# Os03g0238600 (Purple acid phosphatase), Oryza sativa

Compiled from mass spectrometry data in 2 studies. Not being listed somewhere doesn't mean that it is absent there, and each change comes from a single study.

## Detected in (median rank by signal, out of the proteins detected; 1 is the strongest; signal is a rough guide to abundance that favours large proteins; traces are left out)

- seed: no. 180 of 6000 (1 study)
- leaf: no. 2300 of 7700 (2 studies, 320 to 4300)

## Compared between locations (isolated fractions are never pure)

- seed vs leaf — Oryza sativa — 2.8x higher (n=3)